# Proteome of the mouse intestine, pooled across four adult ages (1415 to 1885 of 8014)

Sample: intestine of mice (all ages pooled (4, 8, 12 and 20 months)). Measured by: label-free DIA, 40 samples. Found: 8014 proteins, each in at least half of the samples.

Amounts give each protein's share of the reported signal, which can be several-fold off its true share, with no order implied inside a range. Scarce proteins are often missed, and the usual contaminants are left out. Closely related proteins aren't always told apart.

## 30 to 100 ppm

| symbol | accession |
| --- | --- |
| 1810065E05Rik | Q5NC41 |
| Aamdc | Q8R0P4 |
| Aars1 | Q8BGQ7 |
| Abce1 | P61222 |
| Abcg5 | Q99PE8 |
| Abi1 | Q8CBW3 |
| Acad11 | Q80XL6 |
| Acad9 | Q8JZN5 |
| Acat2 | Q8CAY6 |
| Acot2 | Q9QYR9 |
| Acot9 | Q9R0X4 |
| Acsl1 | P41216 |
| Actbl2 | Q8BFZ3 |
| Add1 | Q9QYC0 |
| Add3 | Q9QYB5 |
| Adsl | P54822 |
| Adss2 | P46664 |
| Afg3l2 | Q8JZQ2 |
| Ahsa1 | Q8BK64 |
| Akr1c12 | Q9JLI0 |
| Akr1c14 | Q91WT7 |
| Anxa3 | O35639 |
| Ap1g1 | P22892 |
| Ap1m2 | Q9WVP1 |
| Ap2a1 | P17426 |
| Ap2a2 | P17427 |
| Apeh | Q8R146 |
| Apex1 | P28352 |
| Apoc3 | P33622 |
| Apoe | P08226 |
| Apoh | Q01339 |
| Apool | Q78IK4 |
| Arfgap2 | Q99K28 |
| Arfgap3 | Q9D8S3 |
| Arglu1 | Q3UL36 |
| Arl1 | P61211 |
| Asah2 | Q9JHE3 |
| Asl | Q91YI0 |
| Aspn | Q99MQ4 |
| Atad1 | Q9D5T0 |
| Atad3a | Q925I1 |
| Atp1a3 | Q6PIC6 |
| Atp2a3 | Q64518 |
| Atp2b1 | G5E829 |
| Atp2b4 | Q6Q477 |
| Atp6v0c | P63082 |
| Atp6v1b2 | P62814 |
| Atp6v1g1 | Q9CR51 |
| Atpif1 | E9PV44 |
| Atxn2l | Q7TQH0 |
| B4galnt1 | Q09200 |
| Bak1 | O08734 |
| Bax | Q07813 |
| Bclaf1 | Q8K019 |
| Blmh | Q8R016 |
| Blvra | Q9CY64 |
| Brk1 | Q91VR8 |
| Bst1 | Q64277 |
| Btf3l4 | Q9CQH7 |
| Cab39 | Q06138 |
| Cab39l | Q9DB16 |
| Calb2 | Q08331 |
| Camk2d | Q6PHZ2 |
| Capn2 | O08529 |
| Carhsp1 | Q9CR86 |
| Casp8 | O89110 |
| Cav2 | Q9WVC3 |
| Cbr3 | Q8K354 |
| Cbx1 | P83917 |
| Ccar1 | Q8CH18 |
| Cct6b | Q61390 |
| Cd200 | O54901 |
| Cd47 | Q61735 |
| Cd63 | P41731 |
| Cd68 | P31996 |
| Cdc37 | Q61081 |
| Cdc5l | Q6A068 |
| Cdhr5 | Q8VHF2 |
| Cdipt | Q8VDP6 |
| Cel | Q64285 |
| Celf1 | P28659 |
| Cept1 | Q8BGS7 |
| Ces1c | P23953 |
| Ces2g | E9PV38 |
| Chchd4 | Q8VEA4 |
| Chd4 | Q6PDQ2 |
| Chmp1a | Q921W0 |
| Chmp2a | Q9DB34 |
| Chmp3 | Q9CQ10 |
| Cisd2 | Q9CQB5 |
| Clic4 | Q9QYB1 |
| Cluh | Q5SW19 |
| Coa3 | Q9D2R6 |
| Col12a1 | Q60847 |
| Col15a1 | O35206 |
| Col18a1 | P39061 |
| Col4a2 | P08122 |
| Col6a1 | Q04857 |
| Coq9 | Q8K1Z0 |
| Cox17 | P56394 |
| Cpsf6 | Q6NVF9 |
| Crk | Q64010 |
| Crkl | P47941 |
| Cse1l | Q9ERK4 |
| Csnk2a1 | Q60737 |
| Csnk2b | P67871 |
| Ctsa | P16675 |
| Ctss | O70370 |
| Cwc15 | Q9JHS9 |
| Cxadr | P97792 |
| Cyfip1 | Q7TMB8 |
| Cyp2c68 | K7N6C2 |
| Cyp4f14 | Q9EP75 |
| Cyrib | Q921M7 |
| Dbt | P53395 |
| Dcps | Q9DAR7 |
| Dctn3 | Q9Z0Y1 |
| Ddb1 | Q3U1J4 |
| Ddo | Q922Z0 |
| Ddx21 | Q9JIK5 |
| Ddx46 | Q569Z5 |
| Decr2 | Q9WV68 |
| Defa26 | Q3L180 |
| Dera | Q91YP3 |
| Derl1 | Q99J56 |
| Dhcr7 | O88455 |
| Dhrs7b | Q99J47 |
| Dhx15 | O35286 |
| Dnaja1 | P63037 |
| Dnajb11 | Q99KV1 |
| Dnajc3 | Q91YW3 |
| Dpp3 | Q99KK7 |
| Dpt | Q9QZZ6 |
| Dpyd | Q8CHR6 |
| Dpysl3 | Q62188 |
| Drap1 | Q9D6N5 |
| Dsc2 | P55292 |
| Dync1i2 | O88487 |
| Dync1li1 | Q8R1Q8 |
| Ear6 | Q923L7 |
| Ebp | P70245 |
| Ech1 | O35459 |
| Edf1 | Q9JMG1 |
| Eif1ax | Q8BMJ3 |
| Eif3d | O70194 |
| Eif3i | Q9QZD9 |
| Eif3j1/Eif3j2 | Q3UGC7 |
| Eif3m | Q99JX4 |
| Eloc | P83940 |
| Emd | O08579 |
| Enpp7 | Q3TIW9 |
| Entpd1 | P55772 |
| Epb41l2 | O70318 |
| Ephx1 | Q9D379 |
| Eps8 | Q08509 |
| Eps8l3 | Q91WL0 |
| Esyt1 | Q3U7R1 |
| FAM120A | Q6A0A9 |
| Fam3c | Q91VU0 |
| Fat1 | A0A087WRT4 |
| Fdps | Q920E5 |
| Fkbp11 | Q9D1M7 |
| Fscn1 | Q61553 |
| Fubp3 | A2AJ72 |
| G3bp2 | P97379 |
| Gc | P21614 |
| Gcsh | Q91WK5 |
| Get3 | O54984 |
| Gfm1 | Q8K0D5 |
| Ggt5 | Q9Z2A9 |
| Gip | P48756 |
| Gk | Q64516 |
| Glb1 | P23780 |
| Glg1 | Q61543 |
| Gm1123 | Q1RME4 |
| Gmfb | Q9CQI3 |
| Gpnmb | Q99P91 |
| Gspt1 | Q8R050 |
| Gstk1 | Q9DCM2 |
| Gstm5 | P48774 |
| Gstt2 | Q61133 |
| Gstt3 | Q99L20 |
| Guk1 | Q64520 |
| Gykl1 | Q8C635 |
| H2-DMa | P28078 |
| H2-T3 | P14432 |
| Hexa | P29416 |
| Hgs | Q99LI8 |
| Hibadh | Q99L13 |
| Hint2 | Q9D0S9 |
| Hmgn5 | Q9JL35 |
| Hmox2 | O70252 |
| Hnrnpdl | Q9Z130 |
| Hnrnpr | Q8VHM5 |
| Iah1 | Q9DB29 |
| Iars1 | Q8BU30 |
| Iars2 | Q8BIJ6 |
| Ier3ip1 | Q9CR20 |
| Ifi47 | Q61635 |
| Ighm | P01872 |
| Igkv17-121 | A0A075B5J9 |
| Iglv1 | A0A075B663 |
| Ilvbl | Q8BU33 |
| Impdh1 | P50096 |
| Ints7 | Q7TQK1 |
| Ipo5 | Q8BKC5 |
| Ipo7 | Q9EPL8 |
| Ist1 | Q9CX00 |
| Isyna1 | Q9JHU9 |
| Itga3 | Q62470 |
| Itga5 | P11688 |
| Itga6 | Q61739 |
| Itpa | Q9D892 |
| Itpk1 | Q8BYN3 |
| Ivd | Q9JHI5 |
| Jpt2 | Q6PGH2 |
| Jup | Q02257 |
| Kdm1a | Q6ZQ88 |
| Kgd4 | Q9CQX8 |
| Klc4 | Q9DBS5 |
| L1cam | P11627 |
| Lactb2 | Q99KR3 |
| Lama4 | P97927 |
| Lamb1 | P02469 |
| Lamtor5 | Q9D1L9 |
| Lars1 | Q8BMJ2 |
| Lgmn | O89017 |
| Lims1 | Q99JW4 |
| Lims2 | Q91XD2 |
| Lin7c | O88952 |
| Lonp1 | Q8CGK3 |
| Lrpap1 | P55302 |
| Lrrc47 | Q505F5 |
| Lsm4 | Q9QXA5 |
| Lsm6 | P62313 |
| Lsp1 | P19973 |
| Lyn | P25911 |
| Lypla2 | Q9WTL7 |
| Lyve1 | Q8BHC0 |
| Magoh/Magohb | P61327 |
| Mal2 | Q8BI08 |
| Mars1 | Q68FL6 |
| Mat2a | Q3THS6 |
| Mat2b | Q99LB6 |
| Matr3 | Q8K310 |
| Mavs | Q8VCF0 |
| Mbnl1 | Q9JKP5 |
| Mecr | Q9DCS3 |
| Mesd | Q9ERE7 |
| Mfap5 | Q9QZJ6 |
| Mia2 | Q91ZV0 |
| Micos13 | Q8R404 |
| Mien1 | Q9CQ86 |
| Mpdu1 | Q9R0Q9 |
| Mpi | Q924M7 |
| Mpst | Q99J99 |
| Mptx1 | A0A0R4J077 |
| Mrps31 | Q61733 |
| Mtnd1 | P03888 |
| Mtnd5 | P03921 |
| Myadm | O35682 |
| Mybbp1a | Q7TPV4 |
| Myo18a | Q9JMH9 |
| Myo1c | Q9WTI7 |
| Myo7b | Q99MZ6 |
| Naaa | Q9D7V9 |
| Naga | Q9QWR8 |
| Nampt | Q99KQ4 |
| Nap1l1 | P28656 |
| Nasp | Q99MD9 |
| Ncln | Q8VCM8 |
| Ncstn | P57716 |
| Ndufa3 | Q9CQ91 |
| Ndufb4 | Q9CQC7 |
| Ndufc2 | Q9CQ54 |
| Ndufv3 | Q3U422 |
| Nfu1 | Q9QZ23 |
| Nid2 | O88322 |
| Nif3l1 | Q9EQ80 |
| Nipsnap1 | O55125 |
| Nipsnap2 | O55126 |
| Nit1 | Q8VDK1 |
| Nmt1 | O70310 |
| Nnt | Q61941 |
| Nolc1 | E9Q5C9 |
| Nop56 | Q9D6Z1 |
| Npc1 | O35604 |
| Npl | Q9DCJ9 |
| Nsf | P46460 |
| Nucb2 | P81117 |
| Nudt21 | Q9CQF3 |
| Nudt5 | Q9JKX6 |
| Nutf2 | P61971 |
| Ociad1 | Q9CRD0 |
| Pabpn1 | Q8CCS6 |
| Pafah1b2 | Q61206 |
| Pak1 | O88643 |
| Pbld2 | Q9CXN7 |
| Pc | Q05920 |
| Pccb | Q99MN9 |
| Pcp4 | P63054 |
| Pcp4l1 | Q6W8Q3 |
| Pcsk1n | Q9QXV0 |
| Pdhx | Q8BKZ9 |
| Pdxk | Q8K183 |
| Pef1 | Q8BFY6 |
| Pex19 | Q8VCI5 |
| Pfdn5 | Q9WU28 |
| Pgk2 | P09041 |
| Pgm3 | Q9CYR6 |
| Phf5a | P83870 |
| Phgdh | Q61753 |
| Picalm | Q7M6Y3 |
| Pik3c2g | O70167 |
| Pin1 | Q9QUR7 |
| Pkp2 | Q9CQ73 |
| Pla2g4c | Q64GA5 |
| Plbd1 | Q8VCI0 |
| Plgrkt | Q9D3P8 |
| Plp2 | Q9R1Q7 |
| Plpbp | Q9Z2Y8 |
| Pml | Q60953 |
| Pnliprp1 | Q5BKQ4 |
| Ppa2 | Q91VM9 |
| Ppm1g | Q61074 |
| Ppp1ca | P62137 |
| Ppp1r12c | Q3UMT1 |
| Ppp1r13b | Q62415 |
| Ppp1r7 | Q3UM45 |
| Ppp3ca | P63328 |
| Pqbp1 | Q91VJ5 |
| Prep | Q9QUR6 |
| Prkacb | P68181 |
| Prkar2a | P12367 |
| Prkcd | P28867 |
| Prpsap1 | Q9D0M1 |
| Prrc1 | Q3UPH1 |
| Prxl2a | Q9CYH2 |
| Psmb7 | P70195 |
| Psmd11 | Q8BG32 |
| Psmd12 | Q9D8W5 |
| Psmd14 | O35593 |
| Psmd3 | P14685 |
| Psmd7 | P26516 |
| Psmd8 | Q9CX56 |
| Psmd9 | Q9CR00 |
| Ptbp3 | Q8BHD7 |
| Ptges2 | Q8BWM0 |
| Ptgr2 | Q8VDQ1 |
| Ptgr3 | Q8BGC4 |
| Ptgs1 | P22437 |
| Ptpn18 | Q61152 |
| Purb | O35295 |
| Pycr2 | Q922Q4 |
| Pygm | Q9WUB3 |
| Rab21 | P35282 |
| Rab25 | Q9WTL2 |
| Rab3d | P35276 |
| Rab5a | Q9CQD1 |
| Rab8a | P55258 |
| Rac2 | Q05144 |
| Raly | Q64012 |
| Rangap1 | P46061 |
| Rap1b | Q99JI6 |
| Rbbp4 | Q60972 |
| Rbm27 | Q5SFM8 |
| Rbm47 | Q91WT8 |
| Rbmxl1 | Q91VM5 |
| Rbpms | Q9WVB0 |
| Rcc1 | Q8VE37 |
| Rcn3 | Q8BH97 |
| Reep5 | Q60870 |
| Reep6 | Q9JM62 |
| Reg1 | P43137 |
| Reg4 | Q9D8G5 |
| Rexo2 | Q9D8S4 |
| Rfk | Q8CFV9 |
| Rgs5 | O08850 |
| Rnase1 | P00683 |
| Rock1 | P70335 |
| Rpl22l1 | Q9D7S7 |
| S100a13 | P97352 |
| S100a4 | P07091 |
| Scpep1 | Q920A5 |
| Sec11c | Q9D8V7 |
| Sec14l2 | Q99J08 |
| Sec62 | Q8BU14 |
| Septin2 | P42208 |
| Septin9 | Q80UG5 |
| Sf3a3 | Q9D554 |
| Sfxn3 | Q91V61 |
| Sgcd | P82347 |
| Sgpl1 | Q8R0X7 |
| Skic8 | Q9ERF3 |
| Slc15a1 | Q9JIP7 |
| Slc25a12 | Q8BH59 |
| Slc51b | Q80WK2 |
| Slc6a19 | Q9D687 |
| Slc7a8 | Q9QXW9 |
| Smarcc2 | Q6PDG5 |
| Smpdl3a | P70158 |
| Smu1 | Q3UKJ7 |
| Snap23 | O09044 |
| Snrnp200 | Q6P4T2 |
| Snrpa1 | P57784 |
| Snrpc | Q62241 |
| Snrpf | P62307 |
| Snx5 | Q9D8U8 |
| Spint1 | Q9R097 |
| Spint2 | Q9WU03 |
| Src | P05480 |
| Srp54 | P14576 |
| Srp68 | Q8BMA6 |
| Srrm1 | Q52KI8 |
| Srrm2 | Q8BTI8 |
| Srsf10 | Q9R0U0 |
| Srsf4 | Q8VE97 |
| Stard10 | Q9JMD3 |
| Stim1 | P70302 |
| Strn | O55106 |
| Sugt1 | Q9CX34 |
| Sult1a1 | P52840 |
| Sult2b1 | O35400 |
| Suox | Q8R086 |
| Susd2 | Q9DBX3 |
| Synj2bp | Q9D6K5 |
| Tapbp | Q9R233 |
| Tbcb | Q9D1E6 |
| Tcof1 | O08784 |
| Tep1 | P97499 |
| Tes | P47226 |
| Timm8b | P62077 |
| Tm9sf4 | Q8BH24 |
| Tmed7 | D3YZZ5 |
| Tmem14c | Q9CQN6 |
| Tmem254 | P0DN89 |
| Tmem30a | Q8VEK0 |
| Tnc | Q80YX1 |
| Tnpo1 | Q8BFY9 |
| Tnxb | A0A5F8MPH8 |
| Tomm6 | Q9CQN3 |
| Tomm7 | Q9D173 |
| Top1 | Q04750 |
| Tor1aip2 | Q8BYU6 |
| Tp53bp1 | P70399 |
| Tppp | Q7TQD2 |
| Tpr | F6ZDS4 |
| Tram1 | Q91V04 |
| Treh | Q9JLT2 |
| Tsc22d4 | Q9EQN3 |
| Tsn | Q62348 |
| Tst | P52196 |
| Tubb2a | Q7TMM9 |
| Uap1l1 | Q3TW96 |
| Ubap2l | Q80X50 |
| Ube2m | P61082 |
| Ubxn1 | Q922Y1 |
| Uggt1 | Q6P5E4 |
| Uso1 | Q9Z1Z0 |
| Usp14 | Q9JMA1 |
| Usp9x | P70398 |
| Vamp8 | O70404 |
| Vbp1 | P61759 |
| Vps29 | Q9QZ88 |
| Vta1 | Q9CR26 |
| Vwa5a | Q99KC8 |
| Xpo1 | Q6P5F9 |
| Yars | A2A7S7 |
| Ybx3 | Q9JKB3 |
| Znf207 | Q9JMD0 |
| Znf706 | Q9D115 |